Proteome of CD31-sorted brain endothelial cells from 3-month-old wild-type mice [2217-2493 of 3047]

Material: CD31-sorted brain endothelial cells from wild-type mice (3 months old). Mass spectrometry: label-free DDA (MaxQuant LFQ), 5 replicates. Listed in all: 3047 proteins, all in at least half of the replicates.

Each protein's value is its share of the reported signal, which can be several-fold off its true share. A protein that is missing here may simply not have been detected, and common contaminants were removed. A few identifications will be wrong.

Nova2/Nova1: 29 ppm; Tbl2: 29 ppm; Elmo1: 29 ppm; Lgalsl: 29 ppm; Ik: 29 ppm; Prkaa1: 29 ppm; Dglucy: 29 ppm; Gldc: 29 ppm; Git1: 29 ppm; Eif3m: 29 ppm; Gnpda1: 29 ppm; Map2k4: 29 ppm; Cd59a: 29 ppm; Metap1: 29 ppm; Ufd1: 28 ppm; Fscn1: 28 ppm; Sel1l: 28 ppm; Poglut1: 28 ppm; Slc12a9: 28 ppm; Tbcd: 28 ppm; Mob4: 28 ppm; Tsg101: 28 ppm; Itgb3: 28 ppm, seen in 4 of 5; Wdr35: 28 ppm, seen in 4 of 5; Lactb2: 28 ppm, seen in 3 of 5; Dhcr7: 28 ppm; Syn1: 28 ppm; Kctd12b: 28 ppm.
Cyrib: 28 ppm; Nostrin: 28 ppm; Cd82: 28 ppm, seen in 4 of 5; Chmp6: 28 ppm; Itgb8: 28 ppm; Ccdc22: 28 ppm; Chmp3: 28 ppm; Prune1: 28 ppm; Gpcpd1: 28 ppm; Tsnax: 28 ppm; Ybx3: 28 ppm; Galnt2: 28 ppm; Msrb2: 28 ppm; Rhot2: 28 ppm; Mag: 28 ppm; Ncoa5: 28 ppm, seen in 4 of 5; Dock7: 28 ppm; Grcc10: 27 ppm; Dynlt3: 27 ppm; G6pc3: 27 ppm; Smtn: 27 ppm; Scrn3: 27 ppm; Ptpra: 27 ppm; Extl2: 27 ppm, seen in 4 of 5; Naaa: 27 ppm; Aspscr1: 27 ppm; Gatd1: 27 ppm; Agps: 27 ppm.
Pcbp3: 27 ppm; Ccdc93: 27 ppm; Rab3a: 27 ppm; Eif4g3: 27 ppm; IntS13: 27 ppm, seen in 3 of 5; Arhgap31: 27 ppm; Derl1: 27 ppm, seen in 4 of 5; Tap1: 27 ppm; Syne2: 27 ppm; Gm2a: 27 ppm; Lnpk: 27 ppm; Skic8: 27 ppm; Kdsr: 27 ppm, seen in 3 of 5; Eng: 27 ppm; Slc12a5: 27 ppm; Gclm: 27 ppm; Eps15: 27 ppm; Nop58: 27 ppm; Uchl3: 27 ppm; Thnsl1: 27 ppm; Slc30a9: 27 ppm; Man2c1: 27 ppm; Ndrg3: 27 ppm; Rab24: 27 ppm, seen in 4 of 5; Ufl1: 27 ppm; Tap2: 27 ppm; Mtfr1l: 27 ppm, seen in 4 of 5; Prrc1: 26 ppm.
Flot2: 26 ppm; Mrpl53: 26 ppm; Itm2a: 26 ppm, seen in 3 of 5; Ubl4a: 26 ppm; Rusf1: 26 ppm; Pfdn5: 26 ppm; Gsk3b: 26 ppm; Cpsf2: 26 ppm; Mxra7: 26 ppm, seen in 3 of 5; Snta1: 26 ppm; Gar1: 26 ppm; Hnrnpdl: 26 ppm; Fth1: 26 ppm, seen in 4 of 5; Ttc7b: 26 ppm; Mpdz: 26 ppm; Celf2: 26 ppm, seen in 4 of 5; Acbd5: 26 ppm, seen in 4 of 5; Arhgef7: 26 ppm; Trim25: 26 ppm; Sp3: 26 ppm; Selenom: 26 ppm; Cstf2: 26 ppm, seen in 3 of 5; Trp53i11: 26 ppm; Exosc2: 26 ppm, seen in 4 of 5; Trappc3: 26 ppm, seen in 3 of 5; Farp1: 26 ppm; Sf3b6: 26 ppm, seen in 4 of 5; Tek: 26 ppm.
Pdcd4: 26 ppm; Rnf114: 26 ppm, seen in 4 of 5; Smpdl3a: 25 ppm, seen in 4 of 5; Fam234a: 25 ppm; Poldip2: 25 ppm; Nfia: 25 ppm; Ganc: 25 ppm; Tmem126a: 25 ppm; Stra6: 25 ppm; Casq2: 25 ppm; Cap2: 25 ppm; Dab2ip: 25 ppm; Mprip: 25 ppm; Acot11: 25 ppm; Lnpep: 25 ppm; Slc25a25: 25 ppm, seen in 3 of 5; Mcat: 25 ppm; Ccdc51: 25 ppm, seen in 4 of 5; Pgm3: 25 ppm; Denr: 25 ppm; Clasp1: 25 ppm; Slc23a2: 25 ppm; Kcnj10: 25 ppm; Rer1: 25 ppm, seen in 4 of 5; Rbm8a: 25 ppm; Fars2: 25 ppm, seen in 4 of 5; Kif2a: 25 ppm; Nubpl: 24 ppm.
Lsm2: 24 ppm; Fads1: 24 ppm; Arpp19: 24 ppm; Kcnab2: 24 ppm, seen in 4 of 5; Baiap2l1: 24 ppm; Lancl2: 24 ppm; Wdr5: 24 ppm; Rab8b: 24 ppm, seen in 3 of 5; Ctnnal1: 24 ppm; Vkorc1l1: 24 ppm; Trappc8: 24 ppm; Slc25a46: 24 ppm; Usp19: 24 ppm; Bet1: 24 ppm; Rab4b: 24 ppm; Lsm4: 24 ppm; Elovl1: 24 ppm, seen in 4 of 5; Dock1: 24 ppm; Coa7: 24 ppm; Kyat3: 24 ppm; Emd: 23 ppm; Seh1l: 23 ppm; Dnm1: 23 ppm; Isca1: 23 ppm, seen in 3 of 5; Map2: 23 ppm; Arfgef2: 23 ppm; Llgl2: 23 ppm; Mapre2: 23 ppm, seen in 4 of 5.
Gpx8: 23 ppm; Gclc: 23 ppm; Phactr4: 23 ppm; Reep2: 23 ppm; Nenf: 23 ppm; Syt1: 23 ppm; Apoa1: 23 ppm; Acsbg1: 23 ppm; Serpina1c/Serpina1a/Serpina1b/…: 23 ppm; Osbpl8: 23 ppm; Nudt7: 23 ppm; Erbin: 23 ppm; Slc25a35: 23 ppm; Sptlc2: 23 ppm; Nup43: 23 ppm; Rab11fip5: 23 ppm; Gbp5: 23 ppm; Poldip3: 23 ppm, seen in 4 of 5; Maip1: 23 ppm; Cutc: 23 ppm; Hdac1: 23 ppm, seen in 4 of 5; Gipc1: 23 ppm; Cldn11: 23 ppm, seen in 4 of 5; Atxn2l: 22 ppm; Mfn1: 22 ppm; Prkag1: 22 ppm; Txndc15: 22 ppm; Psmb9: 22 ppm, seen in 4 of 5.
Uaca: 22 ppm; Flii: 22 ppm; Fuom: 22 ppm; Wdr54: 22 ppm; Nhlrc3: 22 ppm; RtcA: 22 ppm; Ap3m1: 22 ppm; Arhgef12: 22 ppm; Fermt3: 22 ppm; Cggbp1: 22 ppm; Camlg: 22 ppm, seen in 4 of 5; Gda: 22 ppm; Dcun1d1: 22 ppm; Sco1: 22 ppm; Mtor: 22 ppm; Rsph9: 22 ppm; Supt16h: 22 ppm; Slc25a42: 22 ppm, seen in 3 of 5; S100a16: 22 ppm, seen in 4 of 5; Rufy1: 22 ppm; Rnps1: 22 ppm; Ptk2: 22 ppm; Dgat1: 22 ppm, seen in 4 of 5; Thbs1: 22 ppm; Dgke: 22 ppm; Itm2b: 22 ppm, seen in 4 of 5; Ift22: 22 ppm, seen in 4 of 5; Hpcal1: 22 ppm, seen in 3 of 5.
Bpgm: 22 ppm; Ccdc127: 22 ppm; Unc45a: 22 ppm; Ahsg: 22 ppm; Dmac2l: 22 ppm, seen in 4 of 5; Clpb: 21 ppm, seen in 4 of 5; Tmem165: 21 ppm, seen in 4 of 5; Snrpe: 21 ppm; Rai14: 21 ppm; Gatad2b: 21 ppm; Myo18a: 21 ppm; Synj1: 21 ppm; Extl3: 21 ppm; Lamtor2: 21 ppm; Oxr1: 21 ppm; Trim47: 21 ppm, seen in 4 of 5; Adrm1: 21 ppm, seen in 3 of 5; Gys1: 21 ppm; Pfdn1: 21 ppm; Slc33a1: 21 ppm; Wbp11: 21 ppm; Fgd5: 21 ppm, seen in 4 of 5; Emc4: 21 ppm, seen in 4 of 5; Atxn10: 21 ppm; Fam107b: 21 ppm; Sympk: 21 ppm, seen in 4 of 5; Gba1: 21 ppm; Slc12a7: 21 ppm.
Smarce1: 21 ppm, seen in 4 of 5; Plat: 21 ppm; Atp7a: 21 ppm, seen in 4 of 5; Itgb2: 21 ppm; Chmp2b: 21 ppm, seen in 4 of 5; Dap3: 21 ppm; Mrps26: 21 ppm; Wasl: 21 ppm, seen in 4 of 5; Kpna6: 21 ppm; Adhfe1: 21 ppm, seen in 4 of 5; Ppp6r3: 21 ppm; Gucy1b1: 20 ppm; Cyfip2: 20 ppm; Ptpn1: 20 ppm; Slc27a4: 20 ppm; Vmp1: 20 ppm; Entpd5: 20 ppm; Slc6a20a/Slc6a20b: 20 ppm, seen in 4 of 5; Ciapin1: 20 ppm; Napb: 20 ppm; Parp1: 20 ppm; Ndufaf2: 20 ppm, seen in 3 of 5; Map7: 20 ppm; Mapt: 20 ppm; Pawr: 20 ppm.